acpP (Acyl carrier protein), Bacteroides thetaiotaomicron

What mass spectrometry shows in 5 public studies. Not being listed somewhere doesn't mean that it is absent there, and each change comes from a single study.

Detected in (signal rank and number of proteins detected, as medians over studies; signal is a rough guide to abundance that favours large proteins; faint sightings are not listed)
• cultured cells (Bacteroides thetaiotaomicron with Agathobacter rectalis)  rank 24 of 2000 (1 study)
• cultured cells  rank 36 of 1900 (4 studies, 7 to 510)

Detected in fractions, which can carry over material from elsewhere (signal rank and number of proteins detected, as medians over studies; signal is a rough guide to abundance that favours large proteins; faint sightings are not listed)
• cultured cells, membranes  rank 110 of 3200 (1 study)

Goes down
• egg-white protein vs glucose as sole carbon source, in Bacteroides thetaiotaomicron VPI-5482 cultures in minimal medium: 2.1x (n=3)
• rokA deletion in ppGpp0 background vs ppGpp0 alone, in whole cells of Bacteroides thetaiotaomicron VPI-5482: 1.8x (n=6)